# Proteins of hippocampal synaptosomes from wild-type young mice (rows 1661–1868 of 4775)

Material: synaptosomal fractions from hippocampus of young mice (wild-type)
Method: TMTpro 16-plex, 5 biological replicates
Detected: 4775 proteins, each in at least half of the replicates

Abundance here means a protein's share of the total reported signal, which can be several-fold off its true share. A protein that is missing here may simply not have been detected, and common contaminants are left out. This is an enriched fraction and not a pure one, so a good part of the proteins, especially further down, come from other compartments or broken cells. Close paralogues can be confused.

Atat1 [Q8K341] | 0.012%, usual location: cytoplasm and membrane
Reep5 [Q60870] | 0.012%, usual location: endoplasmic reticulum and sarcoplasmic reticulum membrane
Diras1 [Q91Z61] | 0.012%, usual location: cell membrane
Dock7 [Q8R1A4] | 0.012%, usual location: cell projection and axon
Dmxl1 [Q6PNC0] | 0.012%
Rpl24 [Q8BP67] | 0.012%, usual location: cytoplasm
Cpne1 [Q8C166] | 0.012%, usual location: nucleus and cytoplasm
Atg2b [Q80XK6] | 0.012%, usual location: preautophagosomal structure membrane and lipid droplet
Camsap2 [Q8C1B1] | 0.012%, usual location: cytoplasm and cytoskeleton
Coro7 [Q9D2V7] | 0.012%, usual location: Golgi and cytoplasmic vesicle
Atp2c1 [Q80XR2] | 0.012%, usual location: Golgi
Pmm1 [O35621] | 0.012%, usual location: cytoplasm
Abcf2 [Q99LE6] | 0.012%
Evl [P70429] | 0.012%, usual location: cytoplasm and cytoskeleton
Fundc2 [Q9D6K8] | 0.012%, usual location: mitochondrion and nucleus
Sub1 [P11031] | 0.012%, usual location: nucleus
Bag5 [Q8CI32] | 0.012%
Cnn3 [Q9DAW9] | 0.012%
Psmb2 [Q9R1P3] | 0.012%, usual location: cytoplasm and nucleus
Ntrk2 [P15209] | 0.012%, usual location: cell membrane and endosome membrane
Ube3a [O08759] | 0.012%, usual location: cytoplasm and nucleus
Ptk2 [P34152] | 0.012%, usual location: cell junction and focal adhesion
Ehbp1 [Q69ZW3] | 0.012%, usual location: cytoplasm and membrane
Eci2 [Q9WUR2] | 0.012%, usual location: mitochondrion and peroxisome
Fhl1 [P97447] | 0.012%, usual location: cytoplasm and nucleus
Exog [Q8C163] | 0.011%, usual location: mitochondrion
Cyth1/Cyth2/Cyth3 [Q9QX11] | 0.011%, usual location: cell membrane and cytoplasm
Ak2 [Q9WTP6] | 0.011%, usual location: mitochondrion
Ly6h [Q9WUC3] | 0.011%, usual location: cell membrane
Jph3 [Q9ET77] | 0.011%, usual location: cell membrane and endoplasmic reticulum
Nhsl2 [B1AXH1] | 0.011%
Eif2s1 [Q6ZWX6] | 0.011%, usual location: cytoplasm and stress granule
Stim2 [P83093] | 0.011%, usual location: endoplasmic reticulum
Xkr4 [Q5GH67] | 0.011%, usual location: cell membrane
Fnbp1 [Q80TY0] | 0.011%, usual location: cytoplasm and cytoskeleton
Fn3krp [Q8K274] | 0.011%
Slc30a9 [Q5IRJ6] | 0.011%, usual location: mitochondrion and nucleus
Farsa [Q8C0C7] | 0.011%, usual location: cytoplasm
Tmod1/Tmod2/Tmod3 [P49813] | 0.011%, usual location: cytoplasm and cytoskeleton
Armc6 [Q8BNU0] | 0.011%
Magi1 [Q6RHR9] | 0.011%, usual location: cytoplasm and cell membrane
Klc4/Klc1/Klc2 [Q9DBS5] | 0.011%, usual location: cytoplasm and cytoskeleton
Emc8 [O70378] | 0.011%, usual location: endoplasmic reticulum
Hdac6 [Q9Z2V5] | 0.011%, usual location: cytoplasm and cytoskeleton
Gabrg2 [P22723] | 0.011%, usual location: postsynaptic cell membrane and cell membrane
Dnajb6/Dnajb2 [O54946] | 0.011%, usual location: cytoplasm and perinuclear region
Prkaa1 [Q5EG47] | 0.011%, usual location: cytoplasm and nucleus
Lin7b [O88951] | 0.011%, usual location: cell membrane and basolateral cell membrane
Epdr1 [Q99M71] | 0.011%, usual location: lysosome and secreted
Eef1d [P57776] | 0.011%, usual location: nucleus
Scn8a [Q9WTU3] | 0.011%, usual location: cell membrane and cell projection
Vps41 [Q5KU39] | 0.011%, usual location: endosome membrane and late endosome membrane
Apool [Q78IK4] | 0.011%, usual location: mitochondrion
Sh3gl3 [Q62421] | 0.011%, usual location: cytoplasm and early endosome membrane
Chordc1 [Q9D1P4] | 0.011%
Arf6/Trim23 [P62331] | 0.011%, usual location: cytoplasm and cytosol
Dip2a/Dip2b [Q8BWT5] | 0.011%, usual location: cell membrane and mitochondrion
Uchl3 [Q9JKB1] | 0.011%, usual location: cytoplasm
Mtfr1l [Q9CWE0] | 0.011%, usual location: mitochondrion
Cacna1c [Q01815] | 0.011%, usual location: cell membrane and sarcolemma
Ociad1 [Q9CRD0] | 0.011%, usual location: endosome
Hapln4/Hapln1 [Q80WM4] | 0.011%, usual location: secreted and extracellular space
Fam171a2 [A2A699] | 0.011%, usual location: membrane
Prmt5 [Q8CIG8] | 0.011%, usual location: cytoplasm and nucleus
Ralgapa1 [Q6GYP7] | 0.011%, usual location: cytoplasm and nucleus
Eif2s2 [Q99L45] | 0.011%, usual location: cytoplasm and cytosol
Golga3 [P55937] | 0.011%, usual location: cytoplasm and Golgi
Ylpm1/N4bp2l2/Cnp [Q9R0I7] | 0.011%, usual location: nucleus
Calu [O35887] | 0.011%, usual location: endoplasmic reticulum and Golgi
Coro2a [Q8C0P5] | 0.011%
Armc10 [Q9D0L7] | 0.011%, usual location: endoplasmic reticulum and mitochondrion
Ndrg1 [Q62433] | 0.011%, usual location: cytoplasm and cytosol
Lman2 [Q9DBH5] | 0.011%, usual location: Golgi
Bcap29 [Q61334] | 0.011%, usual location: endoplasmic reticulum
Cdc42bpa [Q3UU96] | 0.011%, usual location: cytoplasm and cell projection
Eif4g2 [Q62448] | 0.011%
Cyb5b [Q9CQX2] | 0.011%, usual location: mitochondrion
Lta4h [P24527] | 0.011%, usual location: cytoplasm
Slc44a2 [Q8BY89] | 0.011%, usual location: cell membrane and mitochondrion
Tmeff1 [Q6PFE7] | 0.011%, usual location: cell membrane
Suclg2 [Q9Z2I8] | 0.011%, usual location: mitochondrion
Slc2a13 [Q3UHK1] | 0.011%, usual location: cell membrane
Vps18 [Q8R307] | 0.011%, usual location: late endosome membrane and lysosome
Eps8 [Q08509] | 0.011%, usual location: cytoplasm and cell cortex
Timm29 [Q8BGX2] | 0.011%, usual location: mitochondrion
Snx5 [Q9D8U8] | 0.011%, usual location: endosome and early endosome
Txnrd2 [Q9JLT4] | 0.011%, usual location: mitochondrion
Ppp6c [Q9CQR6] | 0.011%, usual location: mitochondrion and cytoplasm
Vps53 [Q8CCB4] | 0.011%, usual location: Golgi and endosome membrane
Rps15a [P62245] | 0.011%, usual location: cytoplasm and nucleus
Sh3kbp1 [Q8R550] | 0.011%, usual location: cytoplasm and cytoskeleton
Vps35l [Q8BWQ6] | 0.011%, usual location: membrane and endosome
Prrt1 [O35449] | 0.011%, usual location: cell membrane and synapse
Ttc19 [Q8CC21] | 0.011%, usual location: mitochondrion
Comt [O88587] | 0.011%, usual location: cytoplasm and cell membrane
Calcoco1 [Q8CGU1] | 0.011%, usual location: cytoplasm and nucleus
Ksr1 [Q61097] | 0.011%, usual location: cytoplasm and membrane
Itgb8 [Q0VBD0] | 0.011%, usual location: cell membrane
Trim9/Trim67 [Q8C7M3] | 0.011%, usual location: cytoplasm and cell projection
Clptm1 [Q8VBZ3] | 0.011%, usual location: membrane
Pitpnc1 [Q8K4R4] | 0.011%, usual location: cytoplasm and nucleus
Asph [Q8BSY0] | 0.011%, usual location: endoplasmic reticulum and sarcoplasmic reticulum membrane
Htra2 [Q9JIY5] | 0.011%, usual location: mitochondrion
Adgrb1/Adgrb3 [Q3UHD1] | 0.011%, usual location: cell membrane and cell projection
Cadm4 [Q8R464] | 0.011%, usual location: membrane
Celf2 [Q9Z0H4] | 0.011%, usual location: nucleus and cytoplasm
Synpo [Q8CC35] | 0.011%, usual location: cytoplasm and cytoskeleton
Coq9 [Q8K1Z0] | 0.011%, usual location: mitochondrion
Ccdc93 [Q7TQK5] | 0.011%, usual location: early endosome
Trappc3 [O55013] | 0.011%, usual location: Golgi and endoplasmic reticulum
Cops5 [O35864] | 0.011%, usual location: cytoplasm and cytosol
Peak1 [Q69Z38] | 0.011%, usual location: cytoplasm and cytoskeleton
Homer3 [Q99JP6] | 0.011%, usual location: cytoplasm and postsynaptic density
Tomm34 [Q9CYG7] | 0.011%, usual location: cytoplasm and mitochondrion
Mrpl37 [Q921S7] | 0.011%, usual location: mitochondrion
Serbp1 [Q9CY58] | 0.011%, usual location: cytoplasm and nucleus
Tmx1 [Q8VBT0] | 0.011%, usual location: endoplasmic reticulum and mitochondrion
Larp1 [Q6ZQ58] | 0.011%, usual location: cytoplasm and cytoplasmic granule
Slc4a1 [P04919] | 0.011%, usual location: cell membrane and basolateral cell membrane
Atxn2 [O70305] | 0.011%, usual location: cytoplasm
Lypla1 [P97823] | 0.011%, usual location: cytoplasm and cell membrane
Tmem33 [Q9CR67] | 0.011%, usual location: endoplasmic reticulum and melanosome
Nploc4 [P60670] | 0.01%, usual location: cytoplasm and cytosol
Ralbp1 [Q62172] | 0.01%, usual location: cell membrane and cytoplasm
Lin7c/Lin7a [O88952] | 0.01%, usual location: cell membrane and basolateral cell membrane
Prmt1 [Q9JIF0] | 0.01%, usual location: nucleus and nucleoplasm
Nlrx1 [Q3TL44] | 0.01%, usual location: mitochondrion
Rpl28 [P41105] | 0.01%, usual location: cytoplasm
Rhoq/Cdc42/Rac3/… [Q8R527] | 0.01%, usual location: cytoplasm and cell membrane
Nav3/Ampd3 [Q80TN7] | 0.01%, usual location: nucleus
Pgls [Q9CQ60] | 0.01%, usual location: cytoplasm
Fry [E9Q8I9] | 0.01%, usual location: cytoplasm and cytoskeleton
Maip1/Myo16/Slc8a2 [Q8BHE8] | 0.01%, usual location: mitochondrion
Plcg1 [Q62077] | 0.01%, usual location: cell projection and lamellipodium
Comtd1 [Q8BIG7] | 0.01%, usual location: membrane
Btbd8 [D3YUB6] | 0.01%, usual location: cell projection and axon
Mark1 [Q8VHJ5] | 0.01%, usual location: cell membrane and cytoplasm
Dnajb14 [Q149L6] | 0.01%, usual location: endoplasmic reticulum and nucleus
Pik3r4 [Q8VD65] | 0.01%, usual location: late endosome and cytoplasmic vesicle
Rab4b [Q91ZR1] | 0.01%, usual location: cell membrane and early endosome membrane
Gfod1/Pfkm [Q3UHD2] | 0.01%, usual location: secreted
Lnpep [Q8C129] | 0.01%, usual location: cell membrane and endomembrane system
Apbb1/Ywhaz [Q9QXJ1] | 0.01%, usual location: cell membrane and cytoplasm
Bri3bp [Q8BXV2] | 0.01%, usual location: mitochondrion
Lsm14a [Q8K2F8] | 0.01%, usual location: cytoplasm and p-body
Cisd1 [Q91WS0] | 0.01%, usual location: mitochondrion
Kif3b [Q61771] | 0.01%, usual location: cytoplasm and cytoskeleton
Acss1 [Q99NB1] | 0.01%, usual location: mitochondrion
Pin1 [Q9QUR7] | 0.01%, usual location: nucleus and cytoplasm
Ubqln2 [Q9QZM0] | 0.01%, usual location: cytoplasm and nucleus
Osbpl1a/Osbpl2 [Q91XL9] | 0.01%, usual location: late endosome
Lmbrd2 [Q8C561] | 0.01%, usual location: cell membrane
Trappc4 [Q9ES56] | 0.01%, usual location: postsynaptic cell membrane and Golgi
Ccdc136 [Q3TVA9] | 0.01%, usual location: cytoplasmic vesicle and secretory vesicle
Cpt1c [Q8BGD5] | 0.01%, usual location: synapse and cell projection
Ddx6 [P54823] | 0.01%, usual location: cytoplasm and p-body
Tmem35a [Q9D328] | 0.01%, usual location: peroxisome and cytoplasmic vesicle
Letmd1 [Q924L1] | 0.01%, usual location: mitochondrion and nucleus
Dhrs7b [Q99J47] | 0.01%, usual location: endoplasmic reticulum
Aldh1l2 [Q8K009] | 0.01%, usual location: mitochondrion
Eif3h [Q91WK2] | 0.01%, usual location: cytoplasm
Trappc10 [Q3TLI0] | 0.01%, usual location: Golgi
Ccdc90b [Q8C3X2] | 0.01%, usual location: mitochondrion
Psmd7 [P26516] | 0.01%
Mob4 [Q6PEB6] | 0.01%, usual location: cytoplasm and perinuclear region
Rab4a [P56371] | 0.01%, usual location: membrane and cytoplasm
Lactb [Q9EP89] | 0.01%, usual location: mitochondrion
Cisd2 [Q9CQB5] | 0.01%, usual location: endoplasmic reticulum and mitochondrion
Sec13 [Q9D1M0] | 0.01%, usual location: cytoplasmic vesicle and copii-coated vesicle membrane
Dhodh [O35435] | 0.01%, usual location: mitochondrion
Arsb [P50429] | 0.01%, usual location: lysosome and cell surface
Sars2 [Q9JJL8] | 0.01%, usual location: mitochondrion
Dock10 [Q8BZN6] | 0.01%, usual location: nucleus and cytoplasm
Wdr11 [Q8K1X1] | 0.01%, usual location: cytoplasm and cytoskeleton
Lrrc8a [Q80WG5] | 0.01%, usual location: cell membrane and lysosome
Ddx3x [Q62167] | 0.01%, usual location: cell membrane and nucleus
Yes1/Fyn [Q04736] | 0.01%, usual location: cell membrane and cytoplasm
Pde10a [Q8CA95] | 0.01%, usual location: cytoplasm and cytosol
Cul4a [Q3TCH7] | 0.0099%
Tppp3 [Q9CRB6] | 0.0099%, usual location: cytoplasm and cytoskeleton
Gabrb1/Gabrb2/Gabrb3 [P50571] | 0.0099%, usual location: postsynaptic cell membrane and cell membrane
Vps16 [Q920Q4] | 0.0099%, usual location: late endosome membrane and lysosome
Arl6ip5 [Q8R5J9] | 0.0099%, usual location: endoplasmic reticulum and cell membrane
Sacs [Q9JLC8] | 0.0099%, usual location: cytoplasm
Ufl1 [Q8CCJ3] | 0.0099%, usual location: endoplasmic reticulum and cytoplasm
Copg2 [Q9QXK3] | 0.0099%, usual location: cytoplasm and cytosol
Nif3l1 [Q9EQ80] | 0.0099%, usual location: cytoplasm and nucleus
Sik3 [Q6P4S6] | 0.0099%, usual location: cytoplasm
Spock2 [Q9ER58] | 0.0099%, usual location: secreted and extracellular space
Pgp [Q8CHP8] | 0.0099%
Hnrnpa1 [P49312] | 0.0099%, usual location: nucleus and cytoplasm
Phpt1 [Q9DAK9] | 0.0099%, usual location: cytoplasm
Cd81 [P35762] | 0.0099%, usual location: cell membrane and basolateral cell membrane
Trnt1 [Q8K1J6] | 0.0099%, usual location: mitochondrion and cytoplasm
Fam81a [Q3UXZ6] | 0.0098%, usual location: postsynaptic density and cytoplasm
Kras [P32883] | 0.0098%, usual location: cell membrane and endomembrane system
Trappc14 [Q3UTZ3] | 0.0098%, usual location: cytoplasm and cytoskeleton
Kcnab1/Kcnab2 [P63143] | 0.0098%, usual location: cytoplasm and membrane
Vamp2 [P63044] | 0.0098%, usual location: cytoplasmic vesicle and secretory vesicle
Erlec1 [Q8VEH8] | 0.0098%, usual location: endoplasmic reticulum
Eif3l [Q8QZY1] | 0.0098%, usual location: cytoplasm
Ppt1 [O88531] | 0.0098%, usual location: lysosome and secreted
Vps28 [Q9D1C8] | 0.0097%, usual location: cell membrane and late endosome membrane
Cpne3/Cpne5/Cpne7/… [Q8BT60] | 0.0097%, usual location: nucleus and cytoplasm
Csnk1g2/Csnk1g3 [Q8BVP5] | 0.0097%, usual location: cytoplasm and cell cortex
Emb/Gk [P21995] | 0.0097%, usual location: cell membrane and synapse
Cacnb3 [P54285] | 0.0097%, usual location: cytoplasm
Golga5 [Q9QYE6] | 0.0097%, usual location: Golgi